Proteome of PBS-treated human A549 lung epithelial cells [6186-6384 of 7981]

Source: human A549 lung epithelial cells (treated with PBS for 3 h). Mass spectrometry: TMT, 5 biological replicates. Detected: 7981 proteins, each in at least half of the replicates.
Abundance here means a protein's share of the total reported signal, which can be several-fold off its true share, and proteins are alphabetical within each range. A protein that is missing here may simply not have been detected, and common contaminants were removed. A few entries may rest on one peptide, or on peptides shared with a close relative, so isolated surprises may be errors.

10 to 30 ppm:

| Symbol | Name |
| --- | --- |
| A6NJG8 |  |
| A6NKI7 |  |
| A6NLR8 |  |
| A8K1C9 |  |
| A8K338 |  |
| A8K3A4 |  |
| A8KAE5 |  |
| ABI2 | Abl interactor 2 |
| ADAT3 | Probable inactive tRNA-specific adenosine deaminase-like protein 3 |
| AHCYL2 | Adenosylhomocysteinase 3 |
| ALAD | Delta-aminolevulinic acid dehydratase |
| ALG11 | GDP-Man:Man(3)GlcNAc(2)-PP-Dol alpha-1,2-mannosyltransferase |
| ALG14 | UDP-N-acetylglucosamine transferase subunit ALG14 |
| ALG3 | Dol-P-Man:Man(5)GlcNAc(2)-PP-Dol alpha-1,3-mannosyltransferase |
| AP3S2 | AP-3 complex subunit sigma-2 |
| ARHGAP39 | Rho GTPase-activating protein 39 |
| ART4 | Ecto-ADP-ribosyltransferase 4 |
| ATF3 | Cyclic AMP-dependent transcription factor ATF-3 |
| ATG2A | Autophagy-related protein 2 homolog A |
| ATXN1 | Ataxin-1 |
| B1AM46 |  |
| B3KTA0 |  |
| B4DFI9 |  |
| B4DIT6 |  |
| B4DQ94 |  |
| BCAR3 | Breast cancer anti-estrogen resistance protein 3 |
| BPIFA3 | BPI fold-containing family A member 3 |
| CBX6 | Chromobox protein homolog 6 |
| CCP110 | Centriolar coiled-coil protein of 110 kDa |
| CDC25C | M-phase inducer phosphatase 3 |
| CDCA4 | Cell division cycle-associated protein 4 |
| CELSR1 | Cadherin EGF LAG seven-pass G-type receptor 1 |
| CENATAC | Centrosomal AT-AC splicing factor |
| CES3 | Carboxylesterase 3 |
| CFAP418 | Cilia- and flagella-associated protein 418 |
| CHD7 | Chromodomain-helicase-DNA-binding protein 7 |
| CHKA | Choline kinase alpha |
| CHRAC1 | Chromatin accessibility complex protein 1 |
| CIAO2A | Cytosolic iron-sulfur assembly component 2A |
| CLDND1 | Claudin domain-containing protein 1 |
| CLK2 | Dual specificity protein kinase CLK2 |
| CNKSR2 | Connector enhancer of kinase suppressor of ras 2 |
| COL18A1 | Collagen alpha-1(XVIII) chain |
| CPAP | Centrosomal P4.1-associated protein |
| CROCC | Rootletin |
| CTDSP1 | Carboxy-terminal domain RNA polymerase II polypeptide A small phosphatase 1 |
| D3DUV4 |  |
| DCAKD | Dephospho-CoA kinase domain-containing protein |
| DEF6 | Differentially expressed in FDCP 6 homolog |
| DGUOK | Deoxyguanosine kinase, mitochondrial |
| DOCK9 | Dedicator of cytokinesis protein 9 |
| DOT1L | Histone-lysine N-methyltransferase, H3 lysine-79 specific |
| DTD2 | D-aminoacyl-tRNA deacylase 2 |
| DXO | Decapping and exoribonuclease protein |
| DYNC2I2 | Cytoplasmic dynein 2 intermediate chain 2 |
| DYNLL2 | Dynein light chain 2, cytoplasmic |
| DYRK1A | Dual specificity tyrosine-phosphorylation-regulated kinase 1A |
| E4F1 | Transcription factor E4F1 |
| EEF1AKMT4 | EEF1A lysine methyltransferase 4 |
| EFNB1 | Ephrin-B1 |
| EIF2AK3 | Eukaryotic translation initiation factor 2-alpha kinase 3 |
| EIF5A2 | Eukaryotic translation initiation factor 5A-2 |
| EMP3 | Epithelial membrane protein 3 |
| ENTPD6 | Ectonucleoside triphosphate diphosphohydrolase 6 |
| ERCC8 | DNA excision repair protein ERCC-8 |
| ETFRF1 | Electron transfer flavoprotein regulatory factor 1 |
| FAM118A | Protein FAM118A |
| FAM161A | Protein FAM161A |
| FAM241A | Uncharacterized protein FAM241A |
| FASTKD1 | FAST kinase domain-containing protein 1, mitochondrial |
| FBH1 | F-box DNA helicase 1 |
| FBXO45 | F-box/SPRY domain-containing protein 1 |
| FBXO6 | F-box only protein 6 |
| FCSK | L-fucose kinase |
| GORASP1 | Golgi reassembly-stacking protein 1 |
| GPN2 | GPN-loop GTPase 2 |
| GPR108 | Protein GPR108 |
| GPR89B | Golgi pH regulator B |
| GPX2 | Glutathione peroxidase 2 |
| HACD1 | Very-long-chain (3R)-3-hydroxyacyl-CoA dehydratase 1 |
| HERC5 | E3 ISG15--protein ligase HERC5 |
| HIRA | Protein HIRA |
| hsa:11232 |  |
| hsa:150737 |  |
| hsa:23616 |  |
| hsa:254042 |  |
| hsa:2870 |  |
| hsa:4858 |  |
| hsa:5810 |  |
| hsa:8270 |  |
| hsa:9411 |  |
| HYCC1 | Hyccin |
| ICMT | Protein-S-isoprenylcysteine O-methyltransferase |
| IFI16 | Gamma-interferon-inducible protein 16 |
| INO80 | Chromatin-remodeling ATPase INO80 |
| INTS8 | Integrator complex subunit 8 |
| IRF9 | Interferon regulatory factor 9 |
| JADE1 | Protein Jade-1 |
| JUN | Transcription factor Jun |
| KDM1B | Lysine-specific histone demethylase 2 |
| KDM8 | Bifunctional peptidase and arginyl-hydroxylase JMJD5 |
| KIF5A | Kinesin heavy chain isoform 5A |
| KIFAP3 | Kinesin-associated protein 3 |
| KLF5 | Krueppel-like factor 5 |
| L3MBTL2 | Lethal(3)malignant brain tumor-like protein 2 |
| LLGL2 | LLGL scribble cell polarity complex component 2 |
| LMOD3 | Leiomodin-3 |
| LRRC45 | Leucine-rich repeat-containing protein 45 |
| LYRM2 | LYR motif-containing protein 2 |
| MAP3K21 | Mitogen-activated protein kinase kinase kinase 21 |
| MBD4 | Methyl-CpG-binding domain protein 4 |
| MMP15 | Matrix metalloproteinase-15 |
| MMS22L | Protein MMS22-like |
| MPC2 | Mitochondrial pyruvate carrier 2 |
| N4BP2L2 | NEDD4-binding protein 2-like 2 |
| NAV2 | Neuron navigator 2 |
| NBEAL1 | Neurobeachin-like protein 1 |
| NDUFA3 | NADH dehydrogenase [ubiquinone] 1 alpha subcomplex subunit 3 |
| NEIL3 | Endonuclease 8-like 3 |
| NID2 | Nidogen-2 |
| NOTCH1 | Neurogenic locus notch homolog protein 1 |
| NRG1 | Pro-neuregulin-1, membrane-bound isoform |
| OAS1 | 2'-5'-oligoadenylate synthase 1 |
| PAAT | ATPase PAAT |
| PAGR1 | PAXIP1-associated glutamate-rich protein 1 |
| PCBP3 | Poly(rC)-binding protein 3 |
| PET117 | Protein PET117 homolog, mitochondrial |
| PGAP4 | GPI-N-acetylgalactosamine transferase PGAP4 |
| PIGU | GPI-anchor transamidase component PIGU |
| PLEKHO2 | Pleckstrin homology domain-containing family O member 2 |
| POLG | DNA polymerase subunit gamma-1 |
| POLR1H | DNA-directed RNA polymerase I subunit RPA12 |
| PPP1R3D | Protein phosphatase 1 regulatory subunit 3D |
| PRKCZ | Protein kinase C zeta type |
| PTGR3 | Prostaglandin reductase 3 |
| PTK7 | Inactive tyrosine-protein kinase 7 |
| PTPMT1 | Phosphatidylglycerophosphatase and protein-tyrosine phosphatase 1 |
| PXK | PX domain-containing protein kinase-like protein |
| RAB2B | Ras-related protein Rab-2B |
| RAB6B | Ras-related protein Rab-6B |
| RASA3 | Ras GTPase-activating protein 3 |
| RMI2 | RecQ-mediated genome instability protein 2 |
| RNF138 | E3 ubiquitin-protein ligase RNF138 |
| RNF7 | RING-box protein 2 |
| RRAGA | Ras-related GTP-binding protein A |
| RUNX1 | Runt-related transcription factor 1 |
| SASH1 | SAM and SH3 domain-containing protein 1 |
| SCAND1 | SCAN domain-containing protein 1 |
| SELENOM | Selenoprotein M |
| SERTAD2 | SERTA domain-containing protein 2 |
| SETMAR | Histone-lysine N-methyltransferase SETMAR |
| SGO1 | Shugoshin 1 |
| SLC15A4 | Solute carrier family 15 member 4 |
| SLC16A7 | Monocarboxylate transporter 2 |
| SLC38A2 | Sodium-coupled neutral amino acid symporter 2 |
| SLC5A6 | Sodium-dependent multivitamin transporter |
| SMCR8 | Guanine nucleotide exchange protein SMCR8 |
| SORBS1 | Sorbin and SH3 domain-containing protein 1 |
| SP2 | Transcription factor Sp2 |
| SPICE1 | Spindle and centriole-associated protein 1 |
| STBD1 | Starch-binding domain-containing protein 1 |
| SUOX | Sulfite oxidase, mitochondrial |
| SURF4 | Surfeit locus protein 4 |
| SVIP | Small VCP/p97-interacting protein |
| TAF11 | Transcription initiation factor TFIID subunit 11 |
| TAF1C | TATA box-binding protein-associated factor RNA polymerase I subunit C |
| TARBP1 | tRNA (guanosine(18)-2'-O)-methyltransferase TARBP1 |
| TBXAS1 | Thromboxane-A synthase |
| TCTN2 | Tectonic-2 |
| TMEM115 | Transmembrane protein 115 |
| TMEM120A | Transmembrane protein 120A |
| TMEM135 | Transmembrane protein 135 |
| TMEM141 | Transmembrane protein 141 |
| TMEM160 | Transmembrane protein 160 |
| TMEM68 | DGAT1/2-independent enzyme synthesizing storage lipids |
| TNIP2 | TNFAIP3-interacting protein 2 |
| TP53 | Cellular tumor antigen p53 |
| TRAPPC1 | Trafficking protein particle complex subunit 1 |
| TRIM7 | E3 ubiquitin-protein ligase TRIM7 |
| TSKU | Tsukushi |
| TSPAN15 | Tetraspanin-15 |
| TSPAN8 | Tetraspanin-8 |
| TXNL4B | Thioredoxin-like protein 4B |
| UBA52 | Ubiquitin-ribosomal protein eL40 fusion protein |
| UBP1 | Upstream-binding protein 1 |
| URM1 | Ubiquitin-related modifier 1 |
| WDR45B | WD repeat domain phosphoinositide-interacting protein 3 |
| WNT2 | Protein Wnt-2 |
| WT1 | Wilms tumor protein |
| ZBED1 | E3 SUMO-protein ligase ZBED1 |
| ZBTB41 | Zinc finger and BTB domain-containing protein 41 |
| ZC3H3 | Zinc finger CCCH domain-containing protein 3 |
| ZCRB1 | Zinc finger CCHC-type and RNA-binding motif-containing protein 1 |
| ZFX | Zinc finger X-chromosomal protein |
| ZNF468 | Zinc finger protein 468 |
| ZNF652 | Zinc finger protein 652 |
| ZNHIT1 | Zinc finger HIT domain-containing protein 1 |
| ZSCAN26 | Zinc finger and SCAN domain-containing protein 26 |
| ZZZ3 | ZZ-type zinc finger-containing protein 3 |